Cerebrospinal fluid proteome of adults without neurological disease (rows 1–235 of 471)

Lumbar cerebrospinal fluid was taken from adults having joint replacement surgery under spinal anaesthesia who had no history of neurological disease. The samples were pooled, and they served as the control group in a study looking for CSF markers of spinal dural arteriovenous fistula, a vascular malformation that causes venous hypertensive myelopathy of the spinal cord.

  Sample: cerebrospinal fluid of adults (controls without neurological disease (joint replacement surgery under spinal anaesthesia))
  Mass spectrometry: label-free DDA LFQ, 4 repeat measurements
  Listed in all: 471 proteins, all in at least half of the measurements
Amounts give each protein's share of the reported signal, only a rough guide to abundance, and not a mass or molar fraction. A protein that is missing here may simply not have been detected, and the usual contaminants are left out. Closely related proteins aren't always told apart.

rank	gene	amount (%)
1	ALB	52
2	TF	8.9
3	IGHG1	2.9
4	PTGDS	2.6
5	SERPINA1	2.5
6	C3	2.1
7	APOE	1.6
8	CLU	1.3
9	P0DOX7	1.2
10	C4A	1.1
11	CST3	1.1
12	TTR	1
13	APOA1	1
14	IGHA1	0.86
15	HPX	0.85
16	IGLL5/IGLC1	0.74
17	A2M	0.68
18	APOD	0.65
19	GSN	0.62
20	IGHG2	0.62
21	GC	0.55
22	ORM1	0.55
23	HP	0.42
24	CP	0.41
25	SERPINA3	0.38
26	FN1	0.36
27	B2M	0.34
28	SERPINF1	0.33
29	AGT	0.32
30	SERPINC1	0.32
31	AHSG	0.29
32	DKK3	0.27
33	CFH	0.24
34	A1BG	0.22
35	APOH	0.21
36	APLP1	0.21
37	APOA4	0.21
38	CFB	0.2
39	IGKC	0.2
40	ENPP2	0.19
41	APOA2	0.18
42	SERPING1	0.17
43	CNDP1	0.17
44	AZGP1	0.17
45	B4GAT1	0.16
46	PLG	0.16
47	IGHG3	0.15
48	APP	0.13
49	KNG1	0.13
50	FGG	0.13
51	ORM2	0.13
52	CHGA	0.13
53	NRCAM	0.13
54	SPARCL1	0.12
55	KLK6	0.12
56	CLSTN1	0.12
57	FBLN1	0.12
58	NCAM1	0.12
59	CHL1	0.11
60	FGA	0.11
61	FGB	0.1
62	PCSK1N	0.095
63	SCG3	0.094
64	CNTN1	0.093
65	EFEMP1	0.089
66	ITIH4	0.081
67	IGLC2/IGLC6	0.078
68	HRG	0.076
69	AFM	0.073
70	SPP1	0.072
71	C1S	0.067
72	IGFBP7	0.067
73	CHGB	0.065
74	IGHG4	0.065
75	C7	0.062
76	LGALS3BP	0.061
77	NELL2	0.058
78	VGF	0.057
79	RBP4	0.056
80	RNASE1	0.055
81	FAM3C	0.052
82	VTN	0.052
83	GM2A	0.052
84	ITIH2	0.051
85	OGN	0.05
86	PSAP	0.049
87	C1R	0.049
88	NPC2	0.049
89	IGKV3-20	0.047
90	P0DOX2	0.046
91	SERPINF2	0.045
92	IGFBP2	0.044
93	SERPIND1	0.043
94	IGFBP6	0.043
95	CLEC3B	0.042
96	BCAN	0.04
97	SOD3	0.039
98	FCGBP	0.037
99	CD14	0.037
100	C9	0.036
101	PLTP	0.036
102	AMBP	0.035
103	CHI3L1	0.035
104	CTSD	0.035
105	C4B	0.034
106	DAG1	0.033
107	IGHM	0.032
108	CPE	0.031
109	CRTAC1	0.03
110	PRNP	0.03
111	COL6A1	0.028
112	PGLYRP2	0.028
113	THY1	0.028
114	ITIH1	0.028
115	LSAMP	0.028
116	PCOLCE	0.026
117	NCAM2	0.026
118	LUM	0.026
119	C1QB	0.025
120	ECM1	0.024
121	NPTXR	0.023
122	TIMP1	0.023
123	SIRPA/SIRPB1	0.022
124	NPTX1	0.022
125	NTM	0.022
126	LRG1	0.022
127	CFI	0.021
128	SOD1	0.02
129	IGHV3-7	0.02
130	RELN	0.02
131	C2	0.019
132	CD59	0.019
133	SERPINA6	0.019
134	C5	0.019
135	PEBP1	0.017
136	PAM	0.017
137	CNTN2	0.016
138	LDHB	0.016
139	CDH2	0.016
140	C1QC	0.015
141	SEMA7A	0.015
142	CUTA	0.015
143	IGKV3-15/IGKV3D-7	0.014
144	CDH13	0.014
145	SPARC	0.014
146	ACTG1/ACTB	0.014
147	IGHV3-74/IGHV3-66/IGHV3-30-3/…	0.014
148	IGHV4-38-2/IGHV4-30-4/IGHV4-61/…	0.013
149	APOC3	0.013
150	NRXN3	0.013
151	CADM3	0.013
152	SERPINA7	0.013
153	C8A	0.013
154	MCAM	0.013
155	SERPINA4	0.012
156	HSPG2	0.012
157	TGFBI	0.012
158	PTPRZ1	0.012
159	LCAT	0.011
160	PEBP4	0.011
161	VSTM2A	0.011
162	CADM4	0.011
163	SCG2	0.011
164	IGSF8	0.011
165	COL1A1	0.011
166	PKM	0.011
167	LYZ	0.011
168	PON1	0.011
169	MEGF8	0.01
170	CFHR1	0.01
171	C8B	0.01
172	NEGR1	0.01
173	APOB	0.01
174	EPHA4	0.01
175	IGKV2-24	0.01
176	CD44	0.0099
177	CACNA2D1	0.0099
178	SEZ6L	0.0097
179	TIMP2	0.0096
180	KLKB1	0.0095
181	NRXN2	0.0094
182	ISLR	0.0094
183	C8G	0.0093
184	GOT1	0.0093
185	C6	0.0093
186	IGKV4-1	0.0091
187	CA1	0.0091
188	NUCB1	0.0091
189	PIK3IP1	0.0091
190	F12	0.009
191	IGF2	0.0088
192	BTD	0.0088
193	COL18A1	0.0087
194	MMP2	0.0087
195	GPX3	0.0087
196	SAA4	0.0085
197	GAPDH	0.0085
198	ATP6AP1	0.0085
199	IGLV3-10	0.0084
200	TMEM132A	0.0083
201	LMAN2	0.0083
202	F2	0.0083
203	PENK	0.0082
204	OPCML	0.0081
205	RMND1	0.0081
206	PRDX2	0.0079
207	CSF1R	0.0078
208	IGLV7-46/IGLV7-43	0.0076
209	IGHV3-72	0.0073
210	NEO1	0.0072
211	ALCAM	0.0072
212	PLXDC2	0.0072
213	HBD	0.0071
214	SEZ6	0.0071
215	CFD	0.007
216	PI16	0.0068
217	NFASC	0.0066
218	NCAN	0.0066
219	TPI1	0.0065
220	FAT2	0.0064
221	SERPINA5	0.0062
222	IGHD	0.0061
223	IGHV3-23/IGHV3-30-5/IGHV3-30	0.0059
224	RARRES2	0.0053
225	UBA52/RPS27A/UBB/…	0.0052
226	CADM1	0.0052
227	C4BPA	0.0051
228	OMG	0.005
229	IGHV5-51	0.005
230	WFIKKN2	0.0049
231	COL1A2	0.0049
232	SELENBP1	0.0048
233	MAN2A2	0.0048
234	F5	0.0046
235	SERPINI1	0.0046

Alongside the plasma-derived albumin, transferrin and immunoglobulins, the list carries proteins typical of CSF, such as prostaglandin-H2 D-isomerase (beta-trace), cystatin C, transthyretin made by the choroid plexus, apolipoprotein D and the neural proteins APLP1 and DKK3. Values are each protein's share of total intensity, not absolute amounts. The four replicates are technical: aliquots of one pool made from 8 individuals.